# Homo sapiens Cathepsin W (CTSW)

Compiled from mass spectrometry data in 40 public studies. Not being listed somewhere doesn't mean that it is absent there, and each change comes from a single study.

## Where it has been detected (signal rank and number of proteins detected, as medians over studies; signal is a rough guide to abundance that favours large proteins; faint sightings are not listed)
- KG-1a cells  #1000 of 6000 (1 study)
- CD8+ CAR-T cells  #1100 of 6400 (1 study)
- KG-1 cells  #1100 of 6000 (1 study)
- MOLT-16 cells  #800 of 3400 (1 study)
- CD8+ T cell clones  #820 of 2800 (1 study)
- blood platelets  #1100 of 3200 (3 studies, 1000 to 1400)
- acute myeloid leukemia cells  #1500 of 4300 (1 study)
- ME-1 cells  #1700 of 5800 (1 study)
- NB4 cells  #2100 of 6000 (1 study)
- T cells  #2000 of 5100 (3 studies, 1500 to 2200)
- platelets  #1600 of 3300 (6 studies, 890 to 2300)
- TEX cells  #2600 of 6800 (1 study)
- peripheral blood mononuclear cells  #2500 of 6300 (3 studies, 2200 to 3000)
- AML cells  #2400 of 5400 (2 studies, 1800 to 2900)
- CD8+ T cells  #1800 of 2900 (1 study)
- CD3+ T cells  #1900 of 3100 (1 study)
- leukemic stem/progenitor cells  #3300 of 7800 (1 study)
- CD34+ bone marrow cells  #2400 of 4100 (1 study)
- CD4+CCR6+ T cells  #2900 of 5000 (1 study)
- LOUCY cells  #2500 of 3600 (1 study)
- mobilized peripheral blood CD34+ cells  #3800 of 8300 (1 study)
- AML blasts  #3200 of 5800 (2 studies, 2600 to 3700)
- peripheral blood leukemia cells  #3400 of 5700 (2 studies, 3100 to 3600)
- pelvis bone marrow  #3400 of 5500 (1 study)
- vertebra bone marrow  #3800 of 5400 (1 study)
- CD34+ hematopoietic stem/progenitor cells  #4500 of 7000 (1 study)

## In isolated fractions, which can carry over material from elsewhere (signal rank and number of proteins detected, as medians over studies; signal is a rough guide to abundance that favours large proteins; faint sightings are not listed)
- KG-1a cells, SMA-resistant membranes  #390 of 2700 (1 study)
- platelets, secretome  #410 of 1900 (1 study)
- primary NK cells, extracellular vesicles  #510 of 1700 (1 study)

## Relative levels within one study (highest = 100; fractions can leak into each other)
- KG-1a cells 100, KG-1 cells 97, ME-1 cells 48, NB4 cells 35, down to PLB-985 cells 1
- MOLT-16 cells 100, TALL-104 cells 83, CCRF-CEM cells 43, MOLT-17 cells 38, down to 380 cells 1

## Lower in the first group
- 7 days storage vs immediate processing, citrate tube [large extracellular vesicles isolated from blood plasma of healthy adults]: quantified only in Citrate 0 d (n=3)
- stimulation (anti-CD3/CD28, IL-12, IL-18, 18 h) vs IL-2 only [IL-2 expanded human MAIT cells isolated from blood and cultured]: 2.1-fold (n=4)

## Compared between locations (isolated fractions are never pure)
- MAIT cells vs non-MAIT CD8+ T cells [FACS-sorted T cell populations from peripheral blood of healthy adult volunteers]: quantified only in MAIT cells (n=3)
- nucleus vs cytosol, resting cells [Homo sapiens CD4+ T cells]: 3.9-fold higher (n=3)